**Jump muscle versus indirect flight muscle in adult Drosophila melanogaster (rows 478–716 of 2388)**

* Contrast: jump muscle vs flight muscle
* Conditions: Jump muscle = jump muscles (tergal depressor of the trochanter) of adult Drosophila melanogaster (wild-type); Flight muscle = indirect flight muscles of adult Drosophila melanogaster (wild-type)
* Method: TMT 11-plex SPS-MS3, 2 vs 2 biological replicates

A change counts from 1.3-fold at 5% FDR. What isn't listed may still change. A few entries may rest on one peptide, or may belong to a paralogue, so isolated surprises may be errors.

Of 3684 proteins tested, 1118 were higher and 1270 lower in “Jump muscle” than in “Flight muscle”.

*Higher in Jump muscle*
gene	protein_name	fold
mnb	Minibrain, isoform I	2.6x
EG:BACR42I17.2	AT15262p	2.6x
cpx	Complexin, isoform U	2.5x
sPLA2	Phospholipase A2	2.5x
Hrb27C	Heterogeneous nuclear ribonucleoprotein at 27C, isoform D	2.5x
FK506-bp2-RA	Peptidylprolyl isomerase	2.5x
stai	Stathmin-1	2.5x
CG8243	RE02759p	2.5x
Dmel\CG8927	Uncharacterized protein, isoform C	2.5x
Dmel\CG17919	GH14494p	2.5x
B5RJ55	FI07333p	2.5x
Dmel\CG13643	FI01033p	2.5x
BomT2	Bomanin Tailed 2	2.5x
Q4QPZ8	IP05946p	2.5x
Mcm6-RA	DNA helicase	2.5x
CG8163	Uncharacterized protein, isoform R	2.5x
dp22	PRA1 family protein	2.5x
Dmel\CG34327	FI17379p1	2.5x
Ank	Ankyrin, isoform B	2.5x
aus	Argus, isoform A	2.5x
Dmel\CG1136	GH27759p	2.5x
kek2	Kekkon-2	2.5x
key-RA	FI08812p	2.5x
C1C535	MIP06286p	2.5x
bol	Boule, isoform F	2.5x
LCAD	Acyl-coenzyme A oxidase	2.5x
CSN4	COP9 signalosome subunit 4, isoform B	2.5x
Dmel\CG13606	Uncharacterized protein, isoform B	2.4x
norpA	1-phosphatidylinositol 4,5-bisphosphate phosphodiesterase	2.4x
A0A1B2AKB3	GEO02477p1	2.4x
sls	Sallimus, isoform P	2.4x
Dmel\CG31313	GEO08217p1	2.4x
AnnX-RA	RT07313p	2.4x
tral	Trailer hitch, isoform D	2.4x
gh18008	GH06388p	2.4x
up-RG	LP21606p	2.4x
Dmel\CG7029	Uncharacterized protein, isoform G	2.4x
Dmel\CG31205	FI17609p1	2.4x
Dmel\CG5886	GH01188p	2.4x
Pld3	GM01519p	2.4x
hts-RF	MIP03122p	2.4x
lwr	Dorsal interacting protein 4	2.4x
Trp1	Translocation protein SEC62	2.4x
trio	GH01987p	2.4x
Dmel\CG8888	GH26015p	2.4x
orb2	Orb2, isoform B	2.4x
Dmel\CG11141	Uncharacterized protein, isoform B	2.4x
BcDNA:RH17411	GEO09647p1	2.4x
or85e	Odorant receptor 85w	2.4x
Dmel\CG32638	FI19011p1	2.4x
Dmel\CG8066	GEO08281p1	2.4x
Tmem208	Transmembrane protein 208	2.4x
Dmel\CG14401	GEO11432p1	2.4x
p24-2	LP01981p	2.4x
Pfdn1	GEO07746p1	2.4x
Map205	Microtubule-associated protein 205, isoform B	2.4x
P58IPK	LD25575p	2.4x
Pfdn6	Probable prefoldin subunit 6	2.4x
par-1	Non-specific serine/threonine protein kinase	2.4x
O-fut1		2.3x
Git	ARF GTPase-activating protein Git	2.3x
CG17224	SD19372p	2.3x
bt	Bent, isoform F	2.3x
Chmp1	Charged multivesicular body protein 1, isoform A	2.3x
Vap33	VAMP-associated protein 33kDa, isoform A	2.3x
dlg1	Discs large 1, isoform R	2.3x
wrd	Serine/threonine protein phosphatase 2A regulatory subunit	2.3x
Cpr49Ae	Cuticular protein 49Ae	2.3x
Dmel\CG5554	Thioredoxin-related transmembrane protein 1	2.3x
Eb1	Eb1, isoform E	2.3x
Amph	Amphiphysin, isoform B	2.3x
Ca-alpha1D	Voltage-dependent L-type calcium channel subunit alpha	2.3x
chk	Chaski, isoform A	2.3x
Alg11	GDP-Man:Man(3)GlcNAc(2)-PP-Dol alpha-1,2-mannosyltransferase	2.3x
p24-1	P24-related-1, isoform A	2.3x
CG7903-RA	FI21105p1	2.3x
Efr	ER GDP-fucose transporter, isoform B	2.3x
BcDNA:RE74890	GEO08194p1	2.3x
anon-WO0172774.24	UBX domain-containing protein 4	2.3x
CG6885	RE09713p	2.3x
Dmel\CG2852	Peptidyl-prolyl cis-trans isomerase	2.3x
pps-RA	UT01587p	2.3x
JhI-26	Juvenile hormone-inducible protein 26	2.3x
cin	Cinnamon	2.3x
Dmel\CG5758	FI05614p	2.3x
Cpr49Aa	Cuticular protein 49Aa	2.3x
CtsL3	cathepsin L	2.3x
Hsp26	Heat shock protein 26, isoform B	2.3x
EG:118B3.2	Split discs, isoform A	2.3x
Obp99c	Odorant-binding protein 99c	2.3x
H15	H15, isoform B	2.3x
mxt	Mextli, isoform G	2.2x
chic	Profilin	2.2x
ct	Homeobox protein cut-like	2.2x
Ggamma30A	Guanine nucleotide-binding protein subunit gamma	2.2x
Dmel\CG12811	IP06524p	2.2x
Obp56e	Odorant-binding protein 56e	2.2x
Dmel\CG5065	Fatty acyl-CoA reductase	2.2x
Pfdn4	Prefoldin subunit 4	2.2x
Dmel\CG1129	mannose-1-phosphate guanylyltransferase	2.2x
Dmel\CG17739	Spondin-1	2.2x
Qsox1	Sulfhydryl oxidase	2.2x
jp	Junctophilin	2.2x
Pfdn5	Prefoldin 5, isoform B	2.2x
Act79B	Actin 79B, isoform B	2.2x
mbf1	Multiprotein Bridging Factor 1	2.2x
Catsup	Catsup protein	2.2x
sw-RK	RH20911p	2.2x
Oda	Ornithine decarboxylase antizyme, isoform C	2.2x
EbpIII	Ejaculatory bulb protein III, isoform B	2.2x
Dmel\CG42846	Uncharacterized protein	2.2x
NimB4	GH23407p	2.2x
HDC04652	HDC04652	2.2x
swm	Second mitotic wave missing, isoform C	2.2x
Dmel\CG14572	RE29678p	2.2x
A0A1B2AKQ4	GEO10457p1	2.2x
Dmel\CG13042	GEO12049p1	2.2x
Lam	Lamin, isoform B	2.2x
CG31790	Uncharacterized protein, isoform B	2.2x

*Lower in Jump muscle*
gene	description	fold
ND-B16.6	NADH dehydrogenase (Ubiquinone) B16.6 subunit, isoform A	7.1x
CG10167	ADP-ribose glycohydrolase OARD1	7.1x
CG6255	Succinate--CoA ligase	7.1x
MED14-RA	FI21210p1	7.1x
Dmel\CG5611	IP11341p	7.1x
CG3364	GH17623p	7x
Phb2	Prohibitin 2, isoform E	7x
Dmel\CG7766	Phosphorylase b kinase regulatory subunit	7x
D5AEK2	glycerol-3-phosphate dehydrogenase (NAD(+))	7x
Cln3	Battenin	7x
Fum3	fumarate hydratase	7x
Lgr3	RE38148p	7x
Ns4	Guanine nucleotide-binding protein-like 1	6.9x
bor	Cytoplasmic protein 89BC	6.9x
Dmel\CG16813	RT10714p	6.9x
COX5A	Cytochrome c oxidase subunit 5A, isoform C	6.9x
EG:171D11.2	LD18126p	6.9x
CG14439-RA	MIP04709p	6.8x
HDC16354	HDC16354	6.8x
Dmel\CG3803	RE54691p	6.8x
asrij	Asrij, isoform B	6.8x
Uqcc1	Ubiquinol-cytochrome c reductase complex assembly factor 1	6.7x
Gpdh1	Glycerol-3-phosphate dehydrogenase	6.7x
Pgk	Phosphoglycerate kinase	6.7x
BcDNA:LP07417	LP07417p	6.7x
Dmel\CG42380	GH02741p3	6.7x
Ald-RI	Fructose-bisphosphate aldolase	6.7x
mRpL23	Mitochondrial ribosomal protein L23, isoform C	6.6x
Coq5	2-methoxy-6-polyprenyl-1,4-benzoquinol methylase, mitochondrial	6.5x
bigmax	BHLHZip transcription factor BIGMAX	6.5x
l(2)37Bb	FAD-dependent oxidoreductase domain-containing protein 1 homolog	6.4x
Eno	Enolase, isoform F	6.4x
Egm	Complex I assembly factor Egm, mitochondrial	6.4x
Dmel\CG16986	GEO12033p1	6.4x
COX6B	Cytochrome c oxidase subunit	6.3x
CG11779	Mitochondrial import inner membrane translocase subunit TIM44	6.3x
CG40451-RA	MIP28909p	6.3x
Q8SX90	HL05735p	6.3x
PCB	Pyruvate carboxylase	6.2x
Est-Q	Carboxylic ester hydrolase	6.2x
Dmel\CG8043	GH14121p	6.2x
Dmel\CG32448	Small integral membrane protein 8	6.1x
CtsF	Cathepsin F, isoform C	6.1x
Coq8	Coenzyme Q8	6.1x
blp	Black pearl, isoform B	6.1x
mRpS6	Mitochondrial ribosomal protein S6, isoform B	6x
Spg7	EG:100G10.7 protein	6x
Dmel\CG30373	GEO08456p1	6x
CG7457-RA	Tonsoku-like protein	6x
CG4957-RA	FI16717p1	6x
HDC00195	HDC00195	6x
Dmel\CG2006	tRNA-uridine aminocarboxypropyltransferase 1	6x
bsf	Bicoid mRNA stability factor	6x
Tom40	Translocase of outer membrane 40, isoform C	6x
Prx3	Thioredoxin-dependent peroxide reductase, mitochondrial	6x
CG15007	IP04416p	6x
B3DNL8	LD18192p	6x
Dmel\CG8908	ABC transporter domain-containing protein	6x
Rim2	Replication in mitochondria 2, isoform C	6x
scrib	Scribbled, isoform O	5.9x
Dmel\CG9393	Metaxin	5.9x
RpL40	Ubiquitin-ribosomal protein eL40 fusion protein	5.9x
Dmel\CG6962	LD28817p	5.9x
Dmel\CG4629	non-specific serine/threonine protein kinase	5.8x
AIF	Apoptosis inducing factor, isoform C	5.8x
mEFTu1	Elongation factor Tu	5.8x
ND-24	NADH dehydrogenase (Ubiquinone) 24 kDa subunit, isoform A	5.8x
FBgn0025681	Uncharacterized protein, isoform D	5.8x
Coq3	SD02225p	5.8x
NfI	Nuclear factor I, isoform B	5.7x
Dmel\CG14502	LD04457p	5.7x
aru	Ubiquitin-ribosomal protein eS31 fusion protein	5.7x
CG31873	IP02589p	5.7x
mRpL20	Large ribosomal subunit protein bL20m	5.7x
Ho	Heme oxygenase	5.6x
Mtx2	LD33138p	5.6x
CG14896	Titin	5.6x
CG3476	CG3476 protein	5.6x
Osi12	Osiris 12	5.6x
RhoL	MIP16962p	5.6x
Su(P)	Su(P) protein	5.6x
Dmel\CG13047	Cuticle protein 16.5	5.5x
CG30493-RB	Ubiquinone biosynthesis protein	5.5x
EndoG	Endonuclease G	5.5x
qless	All trans-polyprenyl-diphosphate synthase PDSS1	5.4x
ATPsyndelta	ATP synthase, delta subunit, isoform A	5.4x
mRpS34	Mitochondrial ribosomal protein S34	5.4x
Nt5c	FI20020p1	5.4x
LKRSDH	Lysine ketoglutarate reductase/saccharopine dehydrogenase, isoform A	5.4x
Ubi-p63E	D.melanogaster ubiquitin	5.4x
mst	Misato, isoform B	5.3x
Afg3l2	AFG3 like matrix AAA peptidase subunit 2, isoform A	5.3x
Vajk1	RH73259p	5.3x
baz	Bazooka, isoform D	5.3x
Dmel\CG8128	FI03680p	5.3x
ClC-b	Chloride channel protein	5.3x
Dmel\CG15908	Synaptic plasticity regulator PANTS	5.3x
Coq7	5-demethoxyubiquinone hydroxylase, mitochondrial	5.3x
mv	Lysosomal-trafficking regulator	5.2x
jub-RC	RE30166p1	5.2x
ade3	SUZ RNA-binding domain-containing	5.2x
Pex6	Peroxin 6, isoform D	5.2x
CG6459	CG6459 protein	5.2x
CG31159-RA	RH61333p1	5.2x
Dmel\CG13841	GEO02312p1	5.1x
sicily	NADH dehydrogenase (ubiquinone) complex I, assembly factor 6 homolog	5.1x
dsd-RA	LD14047p	5.1x
NHP2	H/ACA snoRNP protein NHP2	5.1x
CG8446-RE	FI15274p1	5x
PNPase	polyribonucleotide nucleotidyltransferase	5x
gatA-RA	Glutamyl-tRNA(Gln) amidotransferase subunit A, mitochondrial	5x
Dmel\CG8778	SD19268p	5x
sol	FI20257p1	5x
Dmel\CG8067	Arginine-hydroxylase NDUFAF5, mitochondrial	5x
CT34370	LD29159p	5x
mRpS5	Mitochondrial ribosomal protein S5, isoform A	5x
Rrp47	Nuclear nucleic acid-binding protein C1D	5x
tko	Small ribosomal subunit protein uS12m	5x
Hsc70-5	Heat shock protein cognate 5, isoform B	4.9x
CSN7-RA	FI20803p1	4.9x